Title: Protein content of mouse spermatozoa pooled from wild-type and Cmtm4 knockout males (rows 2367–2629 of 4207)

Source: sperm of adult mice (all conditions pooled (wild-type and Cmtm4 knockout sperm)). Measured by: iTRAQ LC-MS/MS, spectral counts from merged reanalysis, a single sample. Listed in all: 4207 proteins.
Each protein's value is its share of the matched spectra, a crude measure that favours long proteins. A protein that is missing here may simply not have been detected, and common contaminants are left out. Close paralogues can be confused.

Cfap74 (Cilia- and flagella-associated protein 74): 66 ppm; Pdpk1 (3-phosphoinositide-dependent protein kinase 1): 66 ppm; Fmo3 (Flavin-containing monooxygenase 3): 66 ppm; Ptgis (Prostacyclin synthase): 66 ppm; Btbd16 (BTB/POZ domain-containing protein 16): 66 ppm; Q6YIY0 (Gag protein): 66 ppm; Fdxr (NADPH:adrenodoxin oxidoreductase, mitochondrial): 66 ppm; Ptgr3 (Prostaglandin reductase-3): 66 ppm; Trappc8 (Trafficking protein particle complex 8): 66 ppm; Hmgcl (Hydroxymethylglutaryl-CoA lyase, mitochondrial): 66 ppm; Srpk2 (SRSF protein kinase 2): 66 ppm; Cfh (Complement factor H): 61 ppm; Edem3 (ER degradation-enhancing alpha-mannosidase-like protein 3): 61 ppm; Rab3a (Ras-related protein Rab-3A): 61 ppm; Man1a2 (Mannosyl-oligosaccharide 1,2-alpha-mannosidase IB): 61 ppm; Cpne1 (Copine-1): 61 ppm; Lrrc74a (Leucine rich repeat containing 74A): 61 ppm; Cfap100 (Cilia- and flagella-associated protein 100): 61 ppm; Pdp1 ([Pyruvate dehydrogenase [acetyl-transferring]]-phosphatase 1, mitochondrial): 61 ppm; Mycbpap (MYCBP-associated protein): 61 ppm; Ccpg1 (Cell cycle progression protein 1): 61 ppm; Tssk2 (Testis-specific serine/threonine-protein kinase 2): 61 ppm.
Elmod2 (ELMO domain-containing protein 2): 61 ppm; Nceh1 (Neutral cholesterol ester hydrolase 1): 61 ppm; Ghitm (Growth hormone-inducible transmembrane protein): 61 ppm; Galnt4 (Polypeptide N-acetylgalactosaminyltransferase 4): 61 ppm; Abcc3 (ATP-binding cassette sub-family C member 3): 61 ppm; Srp9 (Signal recognition particle 9 kDa protein): 61 ppm; Lipi (Lipase member H): 61 ppm; Gosr1 (Golgi SNAP receptor complex member 1): 61 ppm; Pex1 (Peroxisomal ATPase PEX1): 61 ppm; Luc7l3 (Luc7-like protein 3): 61 ppm; Prss45 (Inactive serine protease 45): 61 ppm; Znrd2 (Protein ZNRD2): 61 ppm; Nipsnap1 (Protein NipSnap homolog 1): 61 ppm; Vbp1 (Prefoldin subunit 3): 61 ppm; Arfgap3 (ADP-ribosylation factor GTPase-activating protein 3): 61 ppm; Lrrd1 (Leucine-rich repeat and death domain-containing protein 1): 61 ppm; Ddx17 (Probable ATP-dependent RNA helicase DDX17): 61 ppm; Mrps9 (Small ribosomal subunit protein uS9m): 61 ppm; Ola1 (Obg-like ATPase 1): 61 ppm; Exoc3 (Exocyst complex component 3): 61 ppm; Bckdhb (2-oxoisovalerate dehydrogenase subunit beta, mitochondrial): 61 ppm; Wfdc15a (WAP four-disulfide core domain protein 15A): 61 ppm.
Atp9a (Probable phospholipid-transporting ATPase IIA): 61 ppm; Lmf2 (Lipase maturation factor 2): 61 ppm; Rraga (Ras-related GTP-binding protein A): 61 ppm; Abcc12 (ATP-binding cassette sub-family C member 12): 61 ppm; Snrnp40 (U5 small nuclear ribonucleoprotein 40 kDa protein): 61 ppm; Ccdc42 (Coiled-coil domain-containing protein 42): 61 ppm; Odr4 (Protein odr-4 homolog): 61 ppm; Lbr (Delta(14)-sterol reductase LBR): 61 ppm; Itgav (Integrin alpha-V): 61 ppm; Cbr2 (Carbonyl reductase [NADPH] 2): 61 ppm; Poglut3 (Protein O-glucosyltransferase 3): 61 ppm; Rsph10b (Radial spoke head 10 homolog B): 61 ppm; Acp6 (Lysophosphatidic acid phosphatase type 6): 61 ppm; Ceacam2 (Cell adhesion molecule CEACAM2): 61 ppm; Tk2 (Thymidine kinase 2, mitochondrial): 61 ppm; Atp6v0a2 (V-type proton ATPase 116 kDa subunit a 2): 61 ppm; Csk (Tyrosine-protein kinase CSK): 61 ppm; Ube2n (Ubiquitin-conjugating enzyme E2 N): 61 ppm; Spryd4 (SPRY domain-containing protein 4): 61 ppm; Golga2 (Golgin subfamily A member 2): 61 ppm; Wbp2nl (Postacrosomal sheath WW domain-binding protein): 61 ppm; Nudt12 (NAD-capped RNA hydrolase NUDT12): 61 ppm.
Add1 (Alpha-adducin): 61 ppm; Timm23 (Mitochondrial import inner membrane translocase subunit Tim23): 61 ppm; Tapbpl (Tapasin-related protein): 61 ppm; Rps27 (Small ribosomal subunit protein eS27): 61 ppm; Lamtor5 (Ragulator complex protein LAMTOR5): 61 ppm; Manba (Beta-mannosidase): 61 ppm; Prss55 (Serine protease 55): 61 ppm; Eno4 (Enolase 4): 61 ppm; Pla2g15 (Lysosomal phospholipase A and acyltransferase): 61 ppm; Lcn9 (Epididymal-specific lipocalin-9): 61 ppm; Hsdl1 (Inactive hydroxysteroid dehydrogenase-like protein 1): 61 ppm; Crisp4 (Cysteine-rich secretory protein 4): 61 ppm; Pld3 (5'-3' exonuclease PLD3): 61 ppm; Apex1 (DNA repair nuclease/redox regulator APEX1): 61 ppm; Golph3l (Golgi phosphoprotein 3-like): 61 ppm; Hmgcs2 (Hydroxymethylglutaryl-CoA synthase, mitochondrial): 61 ppm; Elavl1 (ELAV-like protein 1): 61 ppm; Pura (Transcriptional activator protein Pur-alpha): 61 ppm; Prr27 (4930432K09Rik protein): 61 ppm; Lipf (Gastric triacylglycerol lipase): 61 ppm; Eif3h (Eukaryotic translation initiation factor 3 subunit H): 61 ppm; Pofut1 (GDP-fucose protein O-fucosyltransferase 1): 61 ppm.
Pecr (Peroxisomal trans-2-enoyl-CoA reductase): 61 ppm; Tbcel (Tubulin-specific chaperone cofactor E-like protein): 61 ppm; Mtpn (Myotrophin): 61 ppm; Ykt6 (Synaptobrevin homolog YKT6): 61 ppm; Dkc1 (H/ACA ribonucleoprotein complex subunit DKC1): 61 ppm; Mrpl39 (Large ribosomal subunit protein mL39): 61 ppm; BC048562 (Domain of unknown function with conserved HDNR motif domain-containing protein): 61 ppm; Ccar2 (Cell cycle and apoptosis regulator protein 2): 56 ppm; Ivns1abp (Influenza virus NS1A-binding protein homolog): 56 ppm; Ggct (Gamma-glutamylcyclotransferase): 56 ppm; Mrpl58 (Large ribosomal subunit protein mL62): 56 ppm; Q8CDT9 (Uncharacterized protein C10orf120 homolog): 56 ppm; Stkld1 (Serine/threonine kinase-like domain-containing protein STKLD1): 56 ppm; Trabd (TraB domain-containing protein): 56 ppm; Aqp1 (Aquaporin-1): 56 ppm; Plpbp (Pyridoxal phosphate homeostasis protein): 56 ppm; Tars2 (Threonine--tRNA ligase, mitochondrial): 56 ppm; Cog8 (Conserved oligomeric Golgi complex subunit 8): 56 ppm; Ears2 (Nondiscriminating glutamyl-tRNA synthetase EARS2, mitochondrial): 56 ppm; Pofut2 (GDP-fucose protein O-fucosyltransferase 2): 56 ppm; Rcc2 (Protein RCC2): 56 ppm; Elp1 (Elongator complex protein 1): 56 ppm.
Ppox (Protoporphyrinogen oxidase): 56 ppm; Cryz (Quinone oxidoreductase): 56 ppm; Prkcd (Protein kinase C delta type): 56 ppm; Ift140 (Intraflagellar transport protein 140 homolog): 56 ppm; Hsph1 (Heat shock protein 105 kDa): 56 ppm; Arfgap2 (ADP-ribosylation factor GTPase-activating protein 2): 56 ppm; Ccdc6 (Coiled-coil domain-containing protein 6): 56 ppm; Klrb1c (Killer cell lectin-like receptor subfamily B member 1C): 56 ppm; Acsf3 (Malonate--CoA ligase ACSF3, mitochondrial): 56 ppm; Acyp2 (Acylphosphatase-2): 56 ppm; Fnta (Protein farnesyltransferase/geranylgeranyltransferase type-1 subunit alpha): 56 ppm; Gpam (Glycerol-3-phosphate acyltransferase 1, mitochondrial): 56 ppm; Cnnm4 (Metal transporter CNNM4): 56 ppm; Niban2 (Protein Niban 2): 56 ppm; Abca3 (Phospholipid-transporting ATPase ABCA3): 56 ppm; Toe1 (Target of EGR1 protein 1): 56 ppm; Stpg1 (O(6)-methylguanine-induced apoptosis 2): 56 ppm; Slc30a7 (Zinc transporter 7): 56 ppm; Dnase1l2 (Deoxyribonuclease-1-like 2): 56 ppm; Mindy3 (Ubiquitin carboxyl-terminal hydrolase MINDY-3): 56 ppm; Vkorc1l1 (Vitamin K epoxide reductase complex subunit 1-like protein 1): 56 ppm; Dhrs13 (Dehydrogenase/reductase SDR family member 13): 56 ppm.
Fut4 (Alpha-(1,3)-fucosyltransferase 4): 56 ppm; Lemd2 (LEM domain-containing protein 2): 56 ppm; Ppp2r5a (Serine/threonine-protein phosphatase 2A 56 kDa regulatory subunit alpha isoform): 56 ppm; Fus (RNA-binding protein FUS): 56 ppm; Ecsit (Evolutionarily conserved signaling intermediate in Toll pathway, mitochondrial): 56 ppm; Tmem167a (Protein kish-A): 56 ppm; Ube2d2 (Ubiquitin-conjugating enzyme E2 D2): 56 ppm; Snrpg (Small nuclear ribonucleoprotein G): 56 ppm; Cfap54 (Cilia- and flagella-associated protein 54): 56 ppm; Col14a1 (Collagen alpha-1(XIV) chain): 56 ppm; Ank3 (Ankyrin-3): 56 ppm; RtcA (RNA 3'-terminal phosphate cyclase): 56 ppm; Ranbp1 (Ran-specific GTPase-activating protein): 56 ppm; Cdk5rap3 (CDK5 regulatory subunit-associated protein 3): 56 ppm; Isoc1 (Isochorismatase domain-containing protein 1): 56 ppm; Mlycd (Malonyl-CoA decarboxylase, mitochondrial): 56 ppm; B3galt6 (Beta-1,3-galactosyltransferase 6): 56 ppm; Setd3 (Actin-histidine N-methyltransferase): 56 ppm; Rbm39 (RNA-binding protein 39): 56 ppm; Lamtor2 (Ragulator complex protein LAMTOR2): 56 ppm; Adgre5 (Adhesion G protein-coupled receptor E5): 56 ppm; Sf3a1 (Splicing factor 3A subunit 1): 56 ppm.
Degs1 (Sphingolipid delta(4)-desaturase DES1): 56 ppm; Nudt9 (ADP-ribose pyrophosphatase, mitochondrial): 56 ppm; Gga2 (ADP-ribosylation factor-binding protein GGA2): 56 ppm; Rpl27 (Large ribosomal subunit protein eL27): 56 ppm; Hspb1 (Heat shock protein beta-1): 56 ppm; Yme1l1 (ATP-dependent zinc metalloprotease YME1L1): 56 ppm; Scamp3 (Secretory carrier-associated membrane protein 3): 56 ppm; Marchf10 (RING-type E3 ubiquitin transferase): 56 ppm; Pla2g10 (Group 10 secretory phospholipase A2): 56 ppm; Thoc2 (THO complex subunit 2): 56 ppm; Gorasp1 (Golgi reassembly-stacking protein 1): 56 ppm; Mrpl37 (Large ribosomal subunit protein mL37): 56 ppm; Atp6v1g1 (V-type proton ATPase subunit G 1): 56 ppm; Ergic2 (Endoplasmic reticulum-Golgi intermediate compartment protein 2): 56 ppm; Mrpl12 (Large ribosomal subunit protein bL12m): 56 ppm; Sirt2 (NAD-dependent protein deacetylase sirtuin-2): 56 ppm; Nmnat3 (Nicotinamide/nicotinic acid mononucleotide adenylyltransferase 3): 56 ppm; Pnpla8 (Calcium-independent phospholipase A2-gamma): 56 ppm; Tbc1d8b (TBC1 domain family member 8B): 56 ppm; Tmem249 (Cation channel sperm-associated auxiliary subunit TMEM249): 56 ppm; Pdk3 ([Pyruvate dehydrogenase (acetyl-transferring)] kinase isozyme 3, mitochondrial): 56 ppm; Nt5dc3 (5'-nucleotidase domain-containing protein 3): 56 ppm.
Cdc42bpb (Serine/threonine-protein kinase MRCK beta): 56 ppm; Gne (Bifunctional UDP-N-acetylglucosamine 2-epimerase/N-acetylmannosamine kinase): 56 ppm; Myo7b (Unconventional myosin-VIIb): 56 ppm; Atg7 (Ubiquitin-like modifier-activating enzyme ATG7): 56 ppm; Tex29 (Testis-expressed protein 29): 56 ppm; Tpd52l1 (Tumor protein D53): 56 ppm; Aprt (Adenine phosphoribosyltransferase): 56 ppm; Cd82 (CD82 antigen): 56 ppm; Atp2b3 (Calcium-transporting ATPase): 56 ppm; Tln2 (Talin-2): 56 ppm; Sap18 (Histone deacetylase complex subunit SAP18): 56 ppm; Nmt1 (Glycylpeptide N-tetradecanoyltransferase 1): 56 ppm; Vps26b (Vacuolar protein sorting-associated protein 26B): 56 ppm; Cdc34 (Ubiquitin-conjugating enzyme E2 R1): 56 ppm; Vti1b (Vesicle transport through interaction with t-SNAREs homolog 1B): 56 ppm; Rufy1 (RUN and FYVE domain-containing protein 1): 56 ppm; Cfap299 (Cilia- and flagella-associated protein 299): 56 ppm; Ube3c (Ubiquitin-protein ligase E3C): 56 ppm; Dync1li2 (Cytoplasmic dynein 1 light intermediate chain 2): 56 ppm; Pla2g7 (Platelet-activating factor acetylhydrolase): 56 ppm; Bbof1 (Basal body-orientation factor 1): 56 ppm; Iqank1 (IQ motif and ankyrin repeat domain-containing protein 1): 56 ppm.
Spink5 (Serine peptidase inhibitor, Kazal type 5): 56 ppm; Vps45 (Vacuolar protein sorting-associated protein 45): 56 ppm; Pcyt1a (Choline-phosphate cytidylyltransferase A): 56 ppm; Pigg (Phosphatidylinositol glycan anchor biosynthesis, class G): 56 ppm; Fam170b (Protein FAM170B): 56 ppm; Rab9a (Ras-related protein Rab-9A): 51 ppm; Spint2 (Kunitz-type protease inhibitor 2): 51 ppm; Prxl2b (Prostamide/prostaglandin F synthase): 51 ppm; Bola3 (BolA-like protein 3): 51 ppm; Yipf4 (Protein YIPF4): 51 ppm; Spata31e5 (Gene model 597, (NCBI)): 51 ppm; Tspan15 (Tetraspanin-15): 51 ppm; Mtnd5 (NADH-ubiquinone oxidoreductase chain 5): 51 ppm; Rab24 (Ras-related protein Rab-24): 51 ppm; Gfer (FAD-linked sulfhydryl oxidase ALR): 51 ppm; Ube2g2 (Ubiquitin-conjugating enzyme E2 G2): 51 ppm; Abcb7 (Iron-sulfur clusters transporter ABCB7, mitochondrial): 51 ppm; Ndufb3 (NADH dehydrogenase [ubiquinone] 1 beta subcomplex subunit 3): 51 ppm; Gng5 (Guanine nucleotide-binding protein G(I)/G(S)/G(O) subunit gamma-5): 51 ppm; Cst13 (Cystatin-13): 51 ppm; Derl2 (Derlin-2): 51 ppm; Ccdc57 (Coiled-coil domain-containing protein 57): 51 ppm.
Mt-Cyb (Cytochrome b): 51 ppm; Hddc2 (5'-deoxynucleotidase HDDC2): 51 ppm; Pgap2 (Acyltransferase PGAP2): 51 ppm; Timm10 (Mitochondrial import inner membrane translocase subunit Tim10): 51 ppm; Tmsb4x (Thymosin beta-4): 51 ppm; Rps29 (Small ribosomal subunit protein uS14): 51 ppm; Rap1b (Ras-related protein Rap-1b): 51 ppm; Trappc3 (Trafficking protein particle complex subunit 3): 51 ppm; Lyrm7 (Complex III assembly factor LYRM7): 51 ppm; Nt5dc2 (5'-nucleotidase domain containing 2): 51 ppm; Sphk2 (Sphingosine kinase 2): 51 ppm; Eppin (Eppin): 51 ppm; Nubpl (Iron-sulfur cluster transfer protein NUBPL): 51 ppm; Efcab2 (Dynein regulatory complex protein 8): 51 ppm; Itfg1 (T-cell immunomodulatory protein): 51 ppm; Psip1 (PC4 and SFRS1-interacting protein): 51 ppm; Alg9 (Alpha-1,2-mannosyltransferase ALG9): 51 ppm; Cops8 (COP9 signalosome complex subunit 8): 51 ppm; Tmem120a (Transmembrane protein 120A): 51 ppm; Armcx3 (Armadillo repeat-containing X-linked protein 3): 51 ppm; Pef1 (Peflin): 51 ppm; Trim25 (E3 ubiquitin/ISG15 ligase TRIM25): 51 ppm.
Khdrbs1 (KH domain-containing, RNA-binding, signal transduction-associated protein 1): 51 ppm; Selenov (cDNA sequence BC089491): 51 ppm; Hmgb1 (High mobility group protein B1): 51 ppm; Ipo4 (Importin-4): 51 ppm; Ncam1 (Neural cell adhesion molecule 1): 51 ppm; Strap (Serine-threonine kinase receptor-associated protein): 51 ppm; Slc13a5 (Na(+)/citrate cotransporter): 51 ppm; Sephs1 (Selenide, water dikinase 1): 51 ppm; Mboat1 (Membrane-bound glycerophospholipid O-acyltransferase 1): 51 ppm; Lypd9 (LY6/PLAUR domain containing 9): 51 ppm; Dera (Deoxyribose-phosphate aldolase): 51 ppm; Stk24 (Serine/threonine-protein kinase 24): 51 ppm; Immp1l (Mitochondrial inner membrane protease subunit 1): 51 ppm; Mtrex (Exosome RNA helicase MTR4): 51 ppm; Ndufaf3 (NADH dehydrogenase [ubiquinone] 1 alpha subcomplex assembly factor 3): 51 ppm; Llgl2 (LLGL scribble cell polarity complex component 2): 51 ppm; Lpcat2b (Lysophosphatidylcholine acyltransferase 2B): 51 ppm; Hacl1 (2-hydroxyacyl-CoA lyase 1): 51 ppm; Dhx30 (ATP-dependent RNA helicase DHX30): 51 ppm; Cavin2 (Caveolae-associated protein 2): 51 ppm; Ecm1 (Extracellular matrix protein 1): 51 ppm.